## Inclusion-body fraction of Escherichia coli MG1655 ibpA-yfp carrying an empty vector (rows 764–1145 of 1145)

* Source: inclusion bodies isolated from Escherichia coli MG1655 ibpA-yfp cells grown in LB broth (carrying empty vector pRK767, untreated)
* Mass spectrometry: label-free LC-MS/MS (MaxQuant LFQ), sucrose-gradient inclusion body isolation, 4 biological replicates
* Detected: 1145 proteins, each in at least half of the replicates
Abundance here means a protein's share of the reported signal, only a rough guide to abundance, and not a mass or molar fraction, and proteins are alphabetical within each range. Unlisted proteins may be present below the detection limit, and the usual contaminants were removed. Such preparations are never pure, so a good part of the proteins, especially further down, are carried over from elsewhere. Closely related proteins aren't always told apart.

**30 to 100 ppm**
* acrD (Probable aminoglycoside efflux pump): known location: cell inner membrane
* ahr (Aldehyde reductase Ahr)
* aldB (Aldehyde dehydrogenase B)
* alsB (D-allose-binding periplasmic protein): known location: periplasm
* amiC (N-acetylmuramoyl-L-alanine amidase AmiC): known location: periplasm
* amn (AMP nucleosidase)
* aroA (3-phosphoshikimate 1-carboxyvinyltransferase): known location: cytoplasm
* aroG (Phospho-2-dehydro-3-deoxyheptonate aldolase, Phe-sensitive)
* aroK (Shikimate kinase 1): known location: cytoplasm
* asnB (Asparagine synthetase B [glutamine-hydrolyzing])
* bglA (6-phospho-beta-glucosidase BglA)
* bglX (Periplasmic beta-glucosidase): known location: periplasm
* can (Carbonic anhydrase 2)
* carB (Carbamoyl phosphate synthase large chain)
* cbpA (Curved DNA-binding protein): known location: cytoplasm and nucleoid
* ccmE (Cytochrome c-type biogenesis protein CcmE): known location: cell inner membrane
* cheZ (Protein phosphatase CheZ): known location: cytoplasm
* cirA (Colicin I receptor): known location: cell outer membrane
* clcA (H(+)/Cl(-) exchange transporter ClcA): known location: cell inner membrane
* clsA (Cardiolipin synthase A): known location: cell inner membrane
* cnoX (Chaperedoxin)
* coaA (Pantothenate kinase): known location: cytoplasm
* cobB (NAD-dependent protein deacylase): known location: cytoplasm
* cobS (Adenosylcobinamide-GDP ribazoletransferase): known location: cell inner membrane
* copA (Copper-exporting P-type ATPase): known location: cell inner membrane and cytoplasm
* cspD (Cold shock-like protein CspD): known location: cytoplasm
* cvrA (K(+)/H(+) antiporter NhaP2): known location: cell inner membrane
* cysQ (3'(2'),5'-bisphosphate nucleotidase CysQ): known location: cell inner membrane
* cysZ (Sulfate transporter CysZ): known location: cell inner membrane
* dcd (dCTP deaminase)
* dcuC (Anaerobic C4-dicarboxylate transporter DcuC): known location: cell inner membrane
* deaD (ATP-dependent RNA helicase DeaD): known location: cytoplasm
* dedD (Cell division protein DedD): known location: cell inner membrane
* def (Peptide deformylase)
* degS (Serine endoprotease DegS): known location: cell inner membrane
* deoR (Deoxyribose operon repressor)
* dgkA (Diacylglycerol kinase): known location: cell inner membrane
* djlA (Co-chaperone protein DjlA): known location: cell inner membrane
* eco (Ecotin): known location: periplasm
* elbB (Glyoxalase ElbB)
* fadA (3-ketoacyl-CoA thiolase FadA): known location: cytoplasm
* fadD (Long-chain-fatty-acid--CoA ligase): known location: cell membrane
* fadH (2,4-dienoyl-CoA reductase [(2E)-enoyl-CoA-producing])
* fadJ (Fatty acid oxidation complex subunit alpha): known location: cytoplasm
* fdnG (Formate dehydrogenase, nitrate-inducible, major subunit): known location: periplasm
* fepA (Ferrienterobactin receptor): known location: cell outer membrane
* fetB (Probable iron export permease protein FetB): known location: cell inner membrane
* fis (DNA-binding protein Fis): known location: cytoplasm and nucleoid
* fiu (Catecholate siderophore receptor Fiu): known location: cell outer membrane
* flhA (Flagellar biosynthesis protein FlhA): known location: cell inner membrane
* fliC (Flagellin): known location: secreted and bacterial flagellum
* fnr (Fumarate and nitrate reduction regulatory protein): known location: cytoplasm
* folD (Bifunctional protein FolD)
* folP (Dihydropteroate synthase)
* fre (NAD(P)H-flavin reductase)
* fruK (1-phosphofructokinase)
* ftsI (Peptidoglycan D,D-transpeptidase FtsI): known location: cell inner membrane
* ftsX (Cell division protein FtsX): known location: cell inner membrane
* fucU (L-fucose mutarotase): known location: cytoplasm
* galP (Galactose-proton symporter): known location: cell inner membrane
* garD (Galactarate dehydratase (L-threo-forming))
* ghrA (Glyoxylate/hydroxypyruvate reductase A): known location: cytoplasm
* ghrB (Glyoxylate/hydroxypyruvate reductase B): known location: cytoplasm
* glgB (1,4-alpha-glucan branching enzyme GlgB)
* glnB (Nitrogen regulatory protein P-II 1)
* glnG (DNA-binding transcriptional regulator NtrC): known location: cytoplasm
* glnP (Glutamine transport system permease protein GlnP): known location: cell inner membrane
* gltD (Glutamate synthase [NADPH] small chain)
* gmk (Guanylate kinase): known location: cytoplasm
* gor (Glutathione reductase): known location: cytoplasm
* gpmB (Probable phosphoglycerate mutase GpmB)
* gpt (Xanthine-guanine phosphoribosyltransferase): known location: cell inner membrane
* greA (Transcription elongation factor GreA)
* gshB (Glutathione synthetase)
* gstA (Glutathione S-transferase GstA): known location: cytoplasm
* hflD (High frequency lysogenization protein HflD): known location: cytoplasm and cell inner membrane
* hsdS (Type I restriction enzyme EcoKI specificity subunit)
* hslO (33 kDa chaperonin): known location: cytoplasm
* htrL (Protein HtrL)
* hypE (Carbamoyl dehydratase HypE)
* katE (Catalase HPII): known location: cytoplasm
* kdgR (HTH-type transcriptional regulator KdgR): known location: cytoplasm
* kup (Low affinity potassium transport system protein Kup): known location: cell inner membrane
* lepB (Signal peptidase I): known location: cell inner membrane
* letB (Lipophilic envelope-spanning tunnel protein B): known location: cell inner membrane
* LHR7
* LHR8_WP_001022486.1
* ligA (DNA ligase)
* lptC (Lipopolysaccharide export system protein LptC): known location: cell inner membrane
* lptG (Lipopolysaccharide export system permease protein LptG): known location: cell inner membrane
* lpxA (Acyl-[acyl-carrier-protein]--UDP-N-acetylglucosamine O-acyltransferase): known location: cytoplasm
* ltaE (Low specificity L-threonine aldolase)
* macA (Macrolide export protein MacA): known location: cell inner membrane
* manA (Mannose-6-phosphate isomerase): known location: cytoplasm
* maoP (Macrodomain Ori protein)
* mglC (Galactose/methyl galactoside import permease protein MglC): known location: cell inner membrane
* minE (Cell division topological specificity factor)
* mlc (DNA-binding transcriptional repressor Mlc): known location: cytoplasm
* mltG (Endolytic murein transglycosylase): known location: cell inner membrane
* mnmE (tRNA modification GTPase MnmE): known location: cytoplasm
* moaC (Cyclic pyranopterin monophosphate synthase)
* modA (Molybdate-binding protein ModA): known location: periplasm
* moeA (Molybdopterin molybdenumtransferase)
* mog (Molybdopterin adenylyltransferase)
* motB (Motility protein B): known location: cell inner membrane
* mraY (Phospho-N-acetylmuramoyl-pentapeptide-transferase): known location: cell inner membrane
* mscL (Large-conductance mechanosensitive channel): known location: cell inner membrane
* msrA (Peptide methionine sulfoxide reductase MsrA)
* mtfA (Mlc titration factor A): known location: cytoplasm
* mtlD (Mannitol-1-phosphate 5-dehydrogenase)
* mtnN (5'-methylthioadenosine/S-adenosylhomocysteine nucleosidase)
* mukE (Chromosome partition protein MukE): known location: cytoplasm and nucleoid
* mukF (Chromosome partition protein MukF): known location: cytoplasm and nucleoid
* murC (UDP-N-acetylmuramate--L-alanine ligase): known location: cytoplasm
* murE (UDP-N-acetylmuramoyl-L-alanyl-D-glutamate--2,6-diaminopimelate ligase): known location: cytoplasm
* nadR (Trifunctional NAD biosynthesis/regulator protein NadR): known location: cell membrane and cytoplasm
* nagA (N-acetylglucosamine-6-phosphate deacetylase)
* nagB (Glucosamine-6-phosphate deaminase)
* nanC (N-acetylneuraminic acid outer membrane channel protein NanC): known location: cell outer membrane
* nanE (Putative N-acetylmannosamine-6-phosphate 2-epimerase)
* nanK (N-acetylmannosamine kinase)
* narI (Respiratory nitrate reductase 1 gamma chain): known location: cell inner membrane
* narL (Nitrate/nitrite response regulator protein NarL)
* nfrA (Bacteriophage adsorption protein A): known location: cell outer membrane
* nfsA (Oxygen-insensitive NADPH nitroreductase)
* nikA (Nickel-binding periplasmic protein): known location: periplasm
* nikR (Nickel-responsive regulator)
* nlpD (Murein hydrolase activator NlpD): known location: cell inner membrane
* nuoE (NADH-quinone oxidoreductase subunit E)
* nuoK (NADH-quinone oxidoreductase subunit K): known location: cell inner membrane
* obgE (GTPase ObgE/CgtA): known location: cytoplasm
* oppC (Oligopeptide transport system permease protein OppC): known location: cell inner membrane
* osmC (Peroxiredoxin OsmC): known location: cytoplasm
* patZ (Peptidyl-lysine N-acetyltransferase PatZ)
* pdeA (Probable cyclic di-GMP phosphodiesterase PdeA): known location: cell membrane
* pdeH (Cyclic di-GMP phosphodiesterase PdeH)
* pdhR (Pyruvate dehydrogenase complex repressor)
* pdxH (Pyridoxine/pyridoxamine 5'-phosphate oxidase)
* pdxJ (Pyridoxine 5'-phosphate synthase): known location: cytoplasm
* pldA (Phospholipase A1): known location: cell outer membrane
* plsC (1-acyl-sn-glycerol-3-phosphate acyltransferase): known location: cell inner membrane
* potD (Spermidine/putrescine-binding periplasmic protein): known location: periplasm
* ppnN (Pyrimidine/purine nucleotide 5'-monophosphate nucleosidase)
* ppsR (Phosphoenolpyruvate synthase regulatory protein)
* ppx (Exopolyphosphatase): known location: cell membrane
* proQ (RNA chaperone ProQ): known location: cytoplasm
* pspA (Phage shock protein A): known location: cytoplasm and cell inner membrane
* pth (Peptidyl-tRNA hydrolase): known location: cytoplasm
* qorA (Quinone oxidoreductase 1)
* queF (NADPH-dependent 7-cyano-7-deazaguanine reductase): known location: cytoplasm
* rapZ (RNase adapter protein RapZ)
* rarA (Replication-associated recombination protein A)
* ravA (Regulatory ATPase RavA): known location: cytoplasm and cell inner membrane
* rbbA (Ribosome-associated ATPase): known location: cell inner membrane
* rdgB (dITP/XTP pyrophosphatase)
* rfbD (dTDP-4-dehydrorhamnose reductase)
* ribD (Riboflavin biosynthesis protein RibD)
* ribF (Bifunctional riboflavin kinase/FMN adenylyltransferase)
* rlhA (23S rRNA 5-hydroxycytidine C2501 synthase)
* rlmB (23S rRNA (guanosine-2'-O-)-methyltransferase RlmB): known location: cytoplasm
* rph (Ribonuclease PH)
* rpoZ (DNA-directed RNA polymerase subunit omega)
* rpsN (Small ribosomal subunit protein uS14)
* rpsU (Small ribosomal subunit protein bS21)
* rsgA (Small ribosomal subunit biogenesis GTPase RsgA): known location: cytoplasm
* rsuA (Ribosomal small subunit pseudouridine synthase A)
* rsxG (Ion-translocating oxidoreductase complex subunit G): known location: cell inner membrane
* sdaA (L-serine dehydratase 1)
* secE (Protein translocase subunit SecE): known location: cell inner membrane
* slyD (FKBP-type peptidyl-prolyl cis-trans isomerase SlyD): known location: cytoplasm
* smpB (SsrA-binding protein): known location: cytoplasm
* speB (Agmatinase)
* spoT (Bifunctional (p)ppGpp synthase/hydrolase SpoT): known location: cytoplasm
* tas (Protein tas)
* tehB (Tellurite methyltransferase): known location: cytoplasm
* thyA (Thymidylate synthase): known location: cytoplasm
* tolR (Tol-Pal system protein TolR): known location: cell inner membrane
* trhP (tRNA hydroxylation protein P)
* trkA (Trk system potassium uptake protein TrkA): known location: cell inner membrane
* ubiB (Probable protein kinase UbiB): known location: cell inner membrane
* ubiK (Ubiquinone biosynthesis accessory factor UbiK): known location: cytoplasm
* udk (Uridine kinase): known location: cytoplasm
* ulaR (HTH-type transcriptional regulator UlaR): known location: cytoplasm
* ushA (Protein UshA): known location: periplasm
* uvrB (UvrABC system protein B): known location: cytoplasm
* uvrD (DNA helicase II)
* uxaA (Altronate dehydratase)
* uxuB (D-mannonate oxidoreductase)
* waaG (Lipopolysaccharide glucosyltransferase WaaG): known location: cell inner membrane
* wecB (UDP-N-acetylglucosamine 2-epimerase): known location: cytoplasm
* yahK (Aldehyde reductase YahK)
* yajO (1-deoxyxylulose-5-phosphate synthase YajO)
* ybbO (Uncharacterized oxidoreductase YbbO)
* yceD (Large ribosomal RNA subunit accumulation protein YceD)
* yciA (Acyl-CoA thioester hydrolase YciA)
* ydcF (Protein YdcF)
* ydeN (Uncharacterized sulfatase YdeN)
* ydhF (Oxidoreductase YdhF)
* yecR (Uncharacterized protein YecR)
* yedD (Uncharacterized lipoprotein YedD): known location: cell membrane
* yeeZ (Protein YeeZ)
* yejM (Inner membrane protein YejM): known location: cell inner membrane
* yfdH (Prophage bactoprenol glucosyl transferase homolog): known location: cell inner membrane
* yfiF (Uncharacterized tRNA/rRNA methyltransferase YfiF)
* yggX (Probable Fe(2+)-trafficking protein)
* ygjR (Uncharacterized oxidoreductase YgjR)
* yhaJ (Probable HTH-type transcriptional regulator YhaJ)
* yheS (Probable ATP-binding protein YheS)
* yhfA (Protein YhfA)
* yhjJ (Protein YhjJ): known location: periplasm
* yicC (Endoribonuclease YicC)
* yicH (AsmA family protein YicH): known location: cell inner membrane
* yidE (Putative transport protein YidE): known location: cell membrane
* yjeI (Uncharacterized protein YjeI)
* yjhU (Uncharacterized transcriptional regulator YjhU)
* yjjI (Uncharacterized protein YjjI)
* ykgE (Uncharacterized protein YkgE)
* yncE (Uncharacterized protein YncE)
* ynhG (Probable L,D-transpeptidase YnhG): known location: periplasm
* yqhA (UPF0114 protein YqhA): known location: cell membrane
* yqjK (Uncharacterized protein YqjK)
* yrdA (Protein YrdA)
* ytfQ (Galactofuranose-binding protein YtfQ): known location: periplasm

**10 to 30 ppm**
* agaR (Putative aga operon transcriptional repressor)
* aidB (Putative acyl-CoA dehydrogenase AidB)
* ansA (L-asparaginase 1)
* argP (HTH-type transcriptional regulator ArgP)
* btsS (Sensor histidine kinase BtsS)
* btuE (Thioredoxin/glutathione peroxidase BtuE)
* ccmA (Cytochrome c biogenesis ATP-binding export protein CcmA)
* ccmF (Cytochrome c-type biogenesis protein CcmF)
* csqR (HTH-type transcriptional repressor CsqR)
* cycA (D-serine/D-alanine/glycine transporter)
* dacB (D-alanyl-D-alanine carboxypeptidase DacB)
* dauA (C4-dicarboxylic acid transporter DauA)
* dcuR (Transcriptional regulatory protein DcuR)
* ddlB (D-alanine--D-alanine ligase B)
* dksA (RNA polymerase-binding transcription factor DksA)
* dnaB (Replicative DNA helicase DnaB)
* dnaX (DNA polymerase III subunit tau)
* envC (Murein hydrolase activator EnvC)
* eutB (Ethanolamine ammonia-lyase large subunit)
* exbB (Biopolymer transport protein ExbB)
* fadB (Fatty acid oxidation complex subunit alpha)
* fdhE (Protein FdhE)
* fdnH (Formate dehydrogenase, nitrate-inducible, iron-sulfur subunit)
* flgF (Flagellar basal-body rod protein FlgF)
* folX (Dihydroneopterin triphosphate 2'-epimerase)
* fucI (L-fucose isomerase)
* galT (Galactose-1-phosphate uridylyltransferase)
* garL (5-keto-4-deoxy-D-glucarate aldolase)
* glcG (Protein GlcG)
* glnD (Bifunctional uridylyltransferase/uridylyl-removing enzyme)
* grxB (Glutaredoxin 2)
* grxC (Glutaredoxin 3)
* gsk (Guanosine-inosine kinase)
* gutQ (Arabinose 5-phosphate isomerase GutQ)
* hcxB (Hydroxycarboxylate dehydrogenase B)
* hemC (Porphobilinogen deaminase)
* hemE (Uroporphyrinogen decarboxylase)
* hemN (Oxygen-independent coproporphyrinogen III oxidase)
* hisJ (Histidine-binding periplasmic protein)
* ilvE (Branched-chain-amino-acid aminotransferase)
* ispH (4-hydroxy-3-methylbut-2-enyl diphosphate reductase)
* kdsB (3-deoxy-manno-octulosonate cytidylyltransferase)
* lexA (LexA repressor)
* LHR14_WP_000843382.1
* lpxM (Lipid A biosynthesis myristoyltransferase)
* lysP (Lysine-specific permease LysP)
* mdtA (Multidrug resistance protein MdtA)
* melA (Alpha-galactosidase)
* mhpR (DNA-binding transcriptional activator MhpR)
* minC (Septum site-determining protein MinC)
* mnmG (tRNA uridine 5-carboxymethylaminomethyl modification enzyme MnmG)
* mppA (Periplasmic murein peptide-binding protein MppA)
* mraZ (Transcriptional regulator MraZ)
* mrdA (Peptidoglycan D,D-transpeptidase MrdA)
* mreC (Cell shape-determining protein MreC)
* mrr (Type IV methyl-directed restriction enzyme EcoKMrr)
* msrB (Peptide methionine sulfoxide reductase MsrB)
* murD (UDP-N-acetylmuramoylalanine--D-glutamate ligase)
* murI (Glutamate racemase)
* mutM (Formamidopyrimidine-DNA glycosylase)
* nanY (2,7-anhydro-N-acetylneuraminate hydratase)
* narX (Nitrate/nitrite sensor protein NarX)
* nei (Endonuclease 8)
* nnr (Bifunctional NAD(P)H-hydrate repair enzyme Nnr)
* nsrR (HTH-type transcriptional repressor NsrR)
* orn (Oligoribonuclease)
* parE (DNA topoisomerase 4 subunit B)
* patD (Gamma-aminobutyraldehyde dehydrogenase)
* pdeK (Probable cyclic di-GMP phosphodiesterase PdeK)
* pdxI (Pyridoxine 4-dehydrogenase)
* pheA (Bifunctional chorismate mutase/prephenate dehydratase)
* pheP (Phenylalanine-specific permease)
* prfA (Peptide chain release factor RF1)
* prlF (Antitoxin PrlF)
* proX (Glycine betaine/proline betaine-binding periplasmic protein)
* psiF (Phosphate starvation-inducible protein PsiF)
* pspB (Phage shock protein B)
* pstS (Phosphate-binding protein PstS)
* pyrC (Dihydroorotase)
* pyrD (Dihydroorotate dehydrogenase (quinone))
* pyrH (Uridylate kinase)
* rbfA (30S ribosome-binding factor)
* rihA (Pyrimidine-specific ribonucleoside hydrolase RihA)
* rimJ ([Ribosomal protein uS5]-alanine N-acetyltransferase)
* rimM (Ribosome maturation factor RimM)
* rlmJ (Ribosomal RNA large subunit methyltransferase J)
* rlmM (Ribosomal RNA large subunit methyltransferase M)
* rluC (Ribosomal large subunit pseudouridine synthase C)
* rpiR (HTH-type transcriptional regulator RpiR)
* rpoN (RNA polymerase sigma-54 factor)
* rseB (Sigma-E factor regulatory protein RseB)
* rstA (Transcriptional regulatory protein RstA)
* sbcB (Exodeoxyribonuclease I)
* sbcC (Nuclease SbcCD subunit C)
* speE (Polyamine aminopropyltransferase)
* sppA (Protease 4)
* srlA (PTS system glucitol/sorbitol-specific EIIC component)
* srlD (Sorbitol-6-phosphate 2-dehydrogenase)
* srlR (Glucitol operon repressor)
* tatA (Sec-independent protein translocase protein TatA)
* tcyL (L-cystine transport system permease protein TcyL)
* tldD (Metalloprotease TldD)
* tolA (Tol-Pal system protein TolA)
* treR (HTH-type transcriptional regulator TreR)
* trmA (tRNA/tmRNA (uracil-C(5))-methyltransferase)
* truD (tRNA pseudouridine synthase D)
* tsaD (tRNA N6-adenosine threonylcarbamoyltransferase)
* tus (DNA replication terminus site-binding protein)
* uxaB (Altronate oxidoreductase)
* waaA (3-deoxy-D-manno-octulosonic acid transferase)
* waaQ (Lipopolysaccharide heptosyltransferase 3)
* wbbL (Rhamnosyltransferase WbbL)
* ybhA (Pyridoxal phosphate phosphatase YbhA)
* ybjX (Uncharacterized protein YbjX)
* ycbX (Uncharacterized protein YcbX)
* yciI (Protein YciI)
* yciK (Uncharacterized oxidoreductase YciK)
* ydhQ (Protein YdhQ)
* ydhR (Putative monooxygenase YdhR)
* yecA (Uncharacterized protein YecA)
* yecD (Isochorismatase family protein YecD)
* yfcC (Putative basic amino acid antiporter YfcC)
* ygiB (UPF0441 protein YgiB)
* yhhX (Uncharacterized oxidoreductase YhhX)
* yidA (Sugar phosphatase YidA)
* yihX (Alpha-D-glucose 1-phosphate phosphatase YihX)
* yjhP (Uncharacterized protein YjhP)
* ykgF (Uncharacterized electron transport protein YkgF)
* ykgG (Uncharacterized protein YkgG)
* yobD (UPF0266 membrane protein YobD)
* zapD (Cell division protein ZapD)

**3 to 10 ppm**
* aroH (Phospho-2-dehydro-3-deoxyheptonate aldolase, Trp-sensitive)
* betA (Oxygen-dependent choline dehydrogenase)
* cdh (CDP-diacylglycerol pyrophosphatase)
* fsr (Fosmidomycin resistance protein)
* LHR11_WP_001723515.1
* LHR9_WP_001721696.1
* lpxB (Lipid-A-disaccharide synthase)
* mcrB (Type IV methyl-directed restriction enzyme EcoKMcrB subunit)
* miaA (tRNA dimethylallyltransferase)
* pdxK (Pyridoxine/pyridoxal/pyridoxamine kinase)
* ppiC (Peptidyl-prolyl cis-trans isomerase C)
* rffG (dTDP-glucose 4,6-dehydratase 2)
* ribA (GTP cyclohydrolase-2)
* rmuC (DNA recombination protein RmuC)
* rpsT (Small ribosomal subunit protein bS20)
* tdcA (HTH-type transcriptional regulator TdcA)
* topB (DNA topoisomerase 3)
* ubiA (4-hydroxybenzoate octaprenyltransferase)
* ubiD (3-octaprenyl-4-hydroxybenzoate carboxy-lyase)
* ubiF (3-demethoxyubiquinol 3-hydroxylase)
* ubiI (2-octaprenylphenol hydroxylase)
* yceH (UPF0502 protein YceH)
* yddB (Uncharacterized protein YddB)
* yfaY (NMN amidohydrolase-like protein YfaY)
* ygaM (Uncharacterized protein YgaM)
* ygeR (Uncharacterized lipoprotein YgeR)

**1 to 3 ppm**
* aegA (Putative oxidoreductase AegA)
* ampD (1,6-anhydro-N-acetylmuramyl-L-alanine amidase AmpD)